# RHTO_01608 – Fungal specific transcription factor, Rhodotorula toruloides [M7XMY0]

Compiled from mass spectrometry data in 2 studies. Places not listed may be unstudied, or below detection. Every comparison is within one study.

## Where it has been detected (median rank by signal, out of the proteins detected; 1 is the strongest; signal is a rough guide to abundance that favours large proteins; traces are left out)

cultured cells; rank 930 of 2600 (2 studies, 800 to 1000)

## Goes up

Rhodotorula toruloides cells grown on xylose in batch bioreactors | 120 h stationary phase vs 48 h exponential phase | 1.7x (n=3)
Rhodotorula toruloides cells grown on xylose in batch bioreactors | 168 h late stationary phase vs 48 h exponential phase | 1.9x (n=3)